**Ccdc127, Coiled-coil domain-containing protein 127, Mus musculus**

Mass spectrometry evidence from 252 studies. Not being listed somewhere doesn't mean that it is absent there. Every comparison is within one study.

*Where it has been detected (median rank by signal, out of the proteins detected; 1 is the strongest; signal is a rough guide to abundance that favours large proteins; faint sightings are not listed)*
- cancer-associated fibroblasts: #580 of 5500 (1 study)
- left atrium: #1400 of 5300 (2 studies, 1200 to 1600)
- right atrium: #1400 of 5500 (2 studies, 1000 to 1800)
- cultured hippocampal neurons: #1400 of 4400 (1 study)
- Paneth cells (Mus musculus with Salmonella enterica): #1500 of 4600 (1 study)
- primary neurons: #2200 of 9200 (1 study)
- liver-recruited macrophages: #1600 of 4600 (1 study)
- Paneth cells: #1700 of 4600 (1 study)
- skeletal muscle fibers: #1100 of 1800 (1 study)
- right ventricle: #1800 of 4900 (3 studies, 1100 to 1900)
- cardiomyocytes: #1900 of 5800 (2 studies, 1800 to 2000)
- spermatogonia: #1700 of 4600 (1 study)
- left ventricle: #1800 of 4800 (5 studies, 1600 to 2300)
- Purkinje cells: #1400 of 2600 (1 study)
- mini-oocytes: #2200 of 6000 (1 study)
- Th17 cells: #2200 of 6000 (1 study)
- heart: #1900 of 4400 (17 studies, middle half 1700 to 2200)
- lung fibroblasts: #2500 of 7100 (1 study)
- dentate gyrus: #2000 of 4700 (1 study)
- naive CD4+ T cells: #1900 of 4200 (2 studies, 1500 to 2400)
- diaphragm: #2300 of 6100 (1 study)
- cerebellum: #2500 of 6900 (3 studies, 2300 to 3600)
- pancreatic islets: #2800 of 8400 (3 studies, 2300 to 5100)
- pancreatic cancer organoids: #2200 of 5100 (1 study)
- heart left ventricle: #2200 of 5000 (3 studies, 2000 to 3100)
- bone marrow-derived dendritic cells: #1700 of 2600 (1 study)
- marginal zone B cells: #2300 of 4900 (1 study)
- splenic marginal zone B cells: #2300 of 4900 (1 study)
- splenic red pulp macrophages: #2700 of 6400 (1 study)
- brown adipose tissue: #2600 of 6000 (5 studies, 2300 to 3200)
- striatum: #2500 of 5700 (5 studies, 1800 to 2700)
- astrocytes: #2800 of 6800 (2 studies, 1500 to 4100)
- circle of Willis: #2200 of 4000 (1 study)
- hepatoma cells: #3200 of 8600 (1 study)
- bone marrow-derived dendritic cells (Mus musculus with Murine coronavirus): #1700 of 2600 (1 study)
- gastrocnemius muscle: #2400 of 4700 (2 studies, 2300 to 2400)
- pancreas: #3000 of 7400 (2 studies, 2500 to 3600)
- LLC cells: #2600 of 5500 (1 study)
- brain endothelial cells: #2500 of 4900 (4 studies, 1900 to 3600)
- prefrontal cortex: #2800 of 6200 (3 studies, 2300 to 3200)
- reprogrammed hepatocytes: #2200 of 3800 (1 study)
- kidney tubules: #2900 of 6600 (1 study)
- osteoclasts: #2200 of 3400 (1 study)
- glomerulus: #2900 of 6300 (3 studies, 2800 to 3800)
- peritoneal macrophages: #3100 of 6800 (1 study)
- hypothalamus: #3000 of 6700 (4 studies, 2600 to 3900)
- Y1 cells: #2200 of 3400 (1 study)
- dorsal root ganglion: #3500 of 8800 (2 studies, 3400 to 3700)
- soleus muscle: #2700 of 4900 (4 studies, 1900 to 2700)
- hepatocytes: #3200 of 7100 (2 studies, 2300 to 4100)
- Neuro-2a cells: #3300 of 7200 (2 studies, 2100 to 4500)
- colon epithelium (Mus musculus with Citrobacter rodentium): #3000 of 6300 (1 study)
- hippocampus: #2900 of 5500 (19 studies, middle half 2500 to 3600)
- brain: #3000 of 6100 (19 studies, middle half 2600 to 3300)
- epididymal white adipose tissue: #3000 of 6200 (3 studies, 2600 to 4300)
- intestine: #2600 of 4500 (1 study)
- cerebral cortex: #3200 of 6800 (7 studies, 2500 to 4500)
- immortalized bone marrow-derived macrophages: #3100 of 6300 (1 study)
- Hepa 1-6 cells: #3100 of 6100 (2 studies, 2800 to 3500)
- embryonic fibroblasts: #3300 of 6700 (7 studies, 2000 to 4600)
- large intestine: #3500 of 7300 (1 study)
- adipose tissue: #3300 of 6500 (1 study)
- frontal cortex: #2700 of 4200 (1 study)
- gonadal adipose tissue: #3300 of 6400 (1 study)
- thoracic aorta: #3700 of 7900 (1 study)
- B cells: #3000 of 5000 (2 studies, 2200 to 3700)
- spinal cord macrophages: #3900 of 8400 (1 study)
- mIMCD3 cells: #3200 of 5400 (1 study)
- primary myoblasts: #2800 of 4100 (1 study)
- stomach: #3700 of 7400 (2 studies, 2700 to 4700)
- subcutaneous white adipose tissue: #3700 of 7100 (2 studies, 3100 to 4200)
- kidney: #3500 of 6300 (8 studies, middle half 3400 to 3700)
- intestinal epithelial cells: #3800 of 7300 (1 study)
- microglia: #3600 of 6700 (6 studies, 2700 to 4200)
- thalamus: #4200 of 8800 (1 study)
- kidney glomerulus: #4300 of 8800 (1 study)
- glomeruli: #4500 of 9700 (1 study)
- NIH-3T3 cells: #3800 of 6800 (2 studies, 3400 to 4100)
- B16 cells: #3500 of 5600 (1 study)
- lung: #4000 of 7400 (4 studies, 3200 to 5400)
- sciatic nerve: #3900 of 7000 (3 studies, 3600 to 4000)
- liver: #3800 of 6500 (20 studies, middle half 3200 to 4200)
- CD8+ T cells: #4000 of 7400 (6 studies, 3200 to 5400)
- gonadal white adipocytes: #4100 of 7600 (1 study)
- ML-1 cells: #4000 of 7000 (1 study)
- retina: #4100 of 7300 (3 studies, 1600 to 4700)
- corpus callosum: #3500 of 5100 (2 studies, 3000 to 3900)
- fibroblasts: #4300 of 7900 (1 study)
- cortical neurons: #3800 of 6000 (5 studies, 3400 to 4700)
- CD4+ T cells: #4100 of 7100 (6 studies, 3500 to 5200)
- J774A.1 cells: #3800 of 5900 (1 study)
- B16-F10 cells: #4200 of 7400 (1 study)
- liver sinusoidal endothelial cells: #4000 of 6500 (1 study)
- tenocytes: #3900 of 6200 (1 study)
- hematopoietic progenitor cells: #4100 of 6600 (1 study)
- visceral adipose tissue: #4700 of 8700 (1 study)
- bone marrow: #4000 of 6200 (1 study)
- BV-2 cells: #4500 of 8100 (1 study)
- hippocampal neurons: #4300 of 7300 (2 studies, 4100 to 4600)
- RAW264.7 cells: #4000 of 6200 (1 study)
- T cells: #4200 of 6800 (2 studies, 3100 to 5200)
- subcutaneous adipose tissue: #4700 of 8700 (1 study)
- bone marrow-derived macrophages: #4500 of 7800 (1 study)
- activated B cells: #4500 of 7800 (2 studies, 4300 to 4700)
- colon: #4100 of 6100 (2 studies, 3100 to 5100)
- cultured microglia: #4400 of 7000 (1 study)
- spleen: #4500 of 7400 (4 studies, 3700 to 5200)
- podocytes: #4500 of 7400 (1 study)
- neural retina: #4200 of 6200 (2 studies, 3500 to 4800)
- CGR8 cells: #4100 of 6000 (1 study)
- blood myeloid cells: #4100 of 6000 (1 study)
- C2C12 cells: #4500 of 7200 (1 study)
- colon epithelial cells: #4500 of 6800 (1 study)
- MutuDC cells: #4400 of 6400 (1 study)
- forebrain: #5000 of 7600 (1 study)
- small intestine: #4800 of 6900 (1 study)
- spinal cord stem cell cultures: #5100 of 7700 (1 study)
- ovary: #5200 of 7900 (1 study)
- testis: #5800 of 9600 (2 studies, 4900 to 6700)
- thymus: #5400 of 8000 (1 study)

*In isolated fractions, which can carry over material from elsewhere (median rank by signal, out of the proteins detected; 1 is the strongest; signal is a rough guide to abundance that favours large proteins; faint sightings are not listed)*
- heart, mitochondria: #640 of 3000 (1 study)
- C2C12 cells, nucleus: #1100 of 5800 (1 study)
- striatum, synaptosomes: #1300 of 7800 (1 study)
- heart, membranes: #1200 of 4900 (1 study)
- hippocampus, synaptosomes: #1400 of 5300 (2 studies, 650 to 2100)
- cerebral cortex, synaptosomes: #2400 of 8100 (1 study)

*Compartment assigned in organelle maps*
- mitochondrion: E14TG2a cells

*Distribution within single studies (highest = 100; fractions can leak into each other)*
- right atrium 100, right ventricle 86, left atrium 75, left ventricle 36
- brain 100, kidney 58, liver 55
- brain 100, heart 72, skeletal muscle 47, stomach 42, down to kidney 22
- dorsal spinal cord 100, dorsal root ganglion 51, sciatic nerve 45
- fractions of 4T1 cells: 2800 g pellet 100, blebbisomes 72, large extracellular vesicles 19, motile vesicles 8

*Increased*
- voluntary wheel running vs sedentary, male mice at ZT4 [biceps femoris muscle of young mice]: 1.7-fold (n=3)
- FOXO inhibitor vs none, both with L-carnitine under mTOR inhibitor for 5 days [single pre-implantation mouse embryos]: 1.8-fold (n=5)
- Compound 27 Elovl1 inhibitor (7 days) vs vehicle [membrane fraction of bone marrow cells from INR leukemic mice co-cultured with bone marrow endothelial cells]: 2-fold (n=3)
- 4 weeks vs 1 week of age [brain of C57BL/6J mice]: 2.1-fold (n=9)
- CD3/CD28 activation for 48 h vs non-stimulated, empty vector [primary CD4+ T cells from mice transduced with an empty vector]: 1.5-fold (n=4)
- LPS (12 h) vs untreated [immortalised bone marrow-derived macrophages (iBMDM) from mice, control sgRNA]: quantified only in WT LPS 12 h (n=4)
- IMT vs vehicle, both on a chow diet [ultrapure mitochondria isolated from liver of adult male C57BL/6N mice on a chow diet]: 1.5-fold (n=3)
- IMT vs vehicle, both on a high-fat diet [ultrapure mitochondria isolated from liver of adult male C57BL/6N mice on a high-fat diet]: 1.8-fold (n=3)
- liver-specific Lonp1 knockout vs wild type [liver of mice]: 1.9-fold (n=3)
- 450 mOsm/l medium vs 350 mOsm/l control, both at 37 °C [quiescent primary lung fibroblasts from mice, grown to confluence in culture]: 1.3-fold (n=2)
- 4F mini-oocytes (day 21) vs in vivo fully grown oocytes [oocyte-like cells (mini-oocytes) induced in culture from mouse embryonic stem cells vs fully grown oocytes collected from ovaries of mice]: 3.9-fold (n=3)
- 8F mini-oocytes (day 21) vs in vivo fully grown oocytes [oocyte-like cells (mini-oocytes) induced in culture from mouse embryonic stem cells vs fully grown oocytes collected from ovaries of mice]: 3-fold (n=3)
- cold (5 °C) vs thermoneutral (30 °C), 3 weeks [subcutaneous white adipose tissue of male C57BL/6J mice]: 1.6-fold (n=5)

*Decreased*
- activated vs naive [primary B cells from mouse lymph nodes]: 4.3-fold (n=3)
- LPS and IL-4 (24 h) vs naive [CD19+ B cells sorted from lymph nodes of adult C57BL/6 mice]: 2.6-fold (n=3)
- anti-CD40 (40 h) vs naive [B cells purified from lymph nodes of adult C57BL/6 mice]: 2.5-fold (n=3)
- anti-CD40 + IL-4 (40 h) vs naive [B cells purified from lymph nodes of adult C57BL/6 mice]: 3.3-fold (n=3)
- anti-IgM (40 h) vs naive [B cells purified from lymph nodes of adult C57BL/6 mice]: 4.6-fold (n=3)
- anti-IgM + anti-CD40 (40 h) vs naive [B cells purified from lymph nodes of adult C57BL/6 mice]: 4.5-fold (n=3); this study has 2 more such comparisons
- CD3/CD28 stimulation for 48 h vs not stimulated, Foxk1 knockout [CD8+ T cells from wild-type mice]: 1.5-fold (n=4)
- wild-type C. rodentium-attached cells (6 dpi) vs uninfected [EpCAM+ colonic epithelial cells sorted from distal colon of C57BL/6 mice]: 1.3-fold (n=3)
- CRM12 C. rodentium-attached cells (6 dpi) vs uninfected [EpCAM+ colonic epithelial cells sorted from distal colon of C57BL/6 mice]: 1.4-fold (n=3)
- Usp30 knockout vs wild type, IL-2 maintained [in vitro activated cytotoxic T lymphocytes from mouse, maintained in IL-2]: 2.3-fold (n=4)
- Usp30 knockout vs wild type, both restimulated with anti-CD3 for 4.5 h plus cycloheximide [in vitro activated cytotoxic T lymphocytes from mouse, maintained in IL-2]: 4-fold (n=4)
- heterozygous Chchd10 mutant knock-in vs wild type [heart tissue of mice]: 2.1-fold (n=4)
- Rbm20-R636Q homozygous (DCM) vs wild type, both given PBS [hearts of mice]: 1.4-fold (n=4)
- beta-cell Vps41 knockout vs floxed control [pancreatic islets of female mice]: 2-fold (n=3)
- Pkp2 conditional knockout vs control [right ventricle of mice]: 1.4-fold (n=5)
- high-fat diet, L-NAME and chronic hypoxia vs standard chow diet [right ventricle of adult mice]: 1.6-fold (n=4)

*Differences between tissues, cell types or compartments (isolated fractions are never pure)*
- dorsal spinal cord vs dorsal root ganglia [Mus musculus]: 1.9-fold higher (n=6)
- kidney vs brain [Mus musculus]: 1.7-fold lower (n=2)
- left atrium vs left ventricle [heart tissue of mice]: 1.8-fold higher (n=3)
- liver vs brain [Mus musculus]: 1.8-fold lower (n=2)